Escherichia coli menB – 1,4-dihydroxy-2-naphthoyl-CoA synthase

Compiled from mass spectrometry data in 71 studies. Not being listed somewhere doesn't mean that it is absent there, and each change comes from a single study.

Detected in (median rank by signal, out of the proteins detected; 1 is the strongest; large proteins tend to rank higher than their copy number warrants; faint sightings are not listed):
• cultured cells (Escherichia coli with Escherichia phage hildybeyeler)	#200 of 2400 (1 study)
• adhered cells	#350 of 1000 (1 study)
• cultured cells	#480 of 1700 (61 studies, middle half 370 to 590)
• cultured cells (Escherichia coli with Eggerthella lenta)	#410 of 1300 (1 study)
• biofilm	#560 of 2100 (2 studies, 500 to 620)
• cultured cells (Escherichia coli with Escherichia virus T7)	#650 of 2700 (1 study)
• cultured cells (Escherichia coli with Piromyces finnis)	#520 of 1600 (1 study)
• SNU-C5 cells (Homo sapiens with Escherichia coli)	#5800 of 9100 (1 study)

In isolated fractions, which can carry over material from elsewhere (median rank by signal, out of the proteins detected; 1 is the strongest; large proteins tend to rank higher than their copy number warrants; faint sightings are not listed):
• cultured cells, soluble high molecular weight fraction	#230 of 1800 (1 study)
• cultured cells, soluble fraction	#380 of 2100 (1 study)

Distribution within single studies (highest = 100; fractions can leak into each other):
• fractions of cultured cells: Tris-soluble fraction 100

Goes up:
• nanopillar surface NW-850-5 vs smooth titanium control surface [Escherichia coli K12 cells recovered from titanium discs after 24 h]: 1.3× (n=3)
• exponential phase vs lag phase [OOPS interphase (protein-RNA adducts) from UV-cross-linked Escherichia coli K-12 DH5α cells grown in M9LB medium]: 1.5× (n=3)
• nitroxoline-resistant mutant M7 vs wild type [Escherichia coli ATCC 25922 grown to early stationary phase in Mueller-Hinton broth]: 1.7× (n=4)
• glucose plus casamino acids vs glucose only, strain LY177 [Escherichia coli cells grown in M9 minimal medium]: 1.7× (n=3)
• evolved clones after 18 rounds of adaptive evolution vs starting unevolved strain [engineered fermentation-deficient Escherichia coli CM15 strain expressing the rBOX fatty-alcohol pathway, grown on glucose in M9 medium]: 4.2× (n=3)
• EPEC-0 infection (2 h) vs uninfected [human SNU-C5 colorectal cancer cells]: 6.8× (n=2)
• EPEC-1 infection (2 h) vs uninfected [human SNU-C5 colorectal cancer cells]: 33× (n=2)
• EPEC-2 infection (2 h) vs uninfected [human SNU-C5 colorectal cancer cells]: 27× (n=2)
• EPEC-1 TirAA infection (2 h) vs uninfected [human SNU-C5 colorectal cancer cells]: 38× (n=2)

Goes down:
• 90 min outgrowth vs stationary phase (0 min) [Escherichia coli K-12 cells growing in LB]: 3.2× (n=2)
• sdsR deletion vs wild type [Escherichia coli K-12 MG1655 cells grown in Gutnick minimal medium and nitrogen-starved for 24 h]: 1.5× (n=3)
• hfq deletion vs wild type [Escherichia coli K-12 MG1655 cells grown in Gutnick minimal medium and nitrogen-starved for 24 h]: 2.8× (n=3)

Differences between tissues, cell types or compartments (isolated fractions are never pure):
• Tris/Triton X-100-soluble fraction vs Tris-soluble fraction [Escherichia coli K-12 MG1655 cells grown in LB to early stationary phase]: quantified only in Tris-soluble (n=3)
• outer membrane vesicles vs parent whole bacteria [Escherichia coli cultured cells]: 8× lower (n=3)